# HOS3, Histone deacetylase HOS3, Saccharomyces cerevisiae [Q02959]

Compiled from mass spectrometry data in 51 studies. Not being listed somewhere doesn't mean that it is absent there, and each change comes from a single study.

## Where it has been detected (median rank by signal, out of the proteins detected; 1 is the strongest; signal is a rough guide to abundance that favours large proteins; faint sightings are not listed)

* cultured cells [no. 2000 of 3800 (41 studies, middle half 1500 to 2200)]
* colonies [no. 1700 of 2500 (1 study)]

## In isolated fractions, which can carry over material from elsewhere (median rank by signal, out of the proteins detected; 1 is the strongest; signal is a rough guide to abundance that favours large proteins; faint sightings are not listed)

* cultured cells, chromatin [no. 190 of 4300 (2 studies, 170 to 220)]
* cultured cells, crude membranes [no. 920 of 3500 (1 study)]

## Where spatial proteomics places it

* cytosol (UniProt gives nucleus) [yeast cells]

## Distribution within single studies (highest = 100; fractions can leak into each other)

* fractions of cultured cells: crude membranes 100, ER membranes, Rtn1 immunoisolation 52, whole 49, carbonate-washed membranes 47
* fractions of cultured cells: 6,000 g pellet 100, 12,000 g pellet 82, 24,000 g pellet 73, 3,000 g pellet 63, down to cytosol 7

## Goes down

* NatA knockout vs wild type, both grown on glycerol — BY4741 yeast cells — 1.8-fold (n=3)
* Zeocin vs untreated, in wild-type cells — chromatin fraction of alpha-factor G1-arrested Saccharomyces cerevisiae cells — 2.7-fold (n=3)
* desiccated and rehydrated soluble fraction vs total lysate — clarified lysate of Saccharomyces cerevisiae BY4742 cells from log-phase culture — 2.7-fold (n=3)

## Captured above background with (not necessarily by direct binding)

* Sgo1-6His-3Flag pull-down vs untagged control — affinity purifications of Sgo1-6His-3Flag from Saccharomyces cerevisiae cells arrested in benomyl vs affinity purifications from Saccharomyces cerevisiae cells arrested in benomyl — quantified only in wild-type Sgo1 (n=3)

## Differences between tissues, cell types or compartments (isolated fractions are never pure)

* pellet vs supernatant fraction, unstressed — high-speed sedimentation fractions of cross-linked lysate of Saccharomyces cerevisiae cells expressing Myc-tagged Tpk3 — 2.9-fold higher (n=3)

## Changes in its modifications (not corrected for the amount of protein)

* S506 phosphorylation (Q02959): nitrogen starvation vs exponential growth, wild type — Saccharomyces cerevisiae wild-type cells grown in synthetic dextrose complete medium — 1.6-fold lower (n=6)
* S516 phosphorylation (Q02959): rapamycin for 1 h vs untreated, in npr1 deletion cells — Saccharomyces cerevisiae cells grown in synthetic dextrose complete medium — 1.6-fold higher (n=3)
* S518 phosphorylation (Q02959): nitrogen starvation vs exponential growth, wild type — Saccharomyces cerevisiae wild-type cells grown in synthetic dextrose complete medium — 1.6-fold lower (n=6)
* S533 phosphorylation (Q02959): 8 days of starvation vs exponential growth, both untreated — Saccharomyces cerevisiae cells grown in SD medium — 28-fold higher (n=3)
* S533 phosphorylation (Q02959): starvation vs exponential growth — Saccharomyces cerevisiae BY4741 cells — 7.1-fold higher (n=2)
* S629 phosphorylation (Q02959): starvation vs exponential growth — Saccharomyces cerevisiae BY4741 cells — 2.4-fold higher (n=2)
* S656 phosphorylation (Q02959): starvation vs exponential growth — Saccharomyces cerevisiae BY4741 cells — 13-fold higher (n=2)
* T517 phosphorylation (Q02959): nitrogen starvation vs exponential growth, wild type — Saccharomyces cerevisiae wild-type cells grown in synthetic dextrose complete medium — 1.8-fold lower (n=6)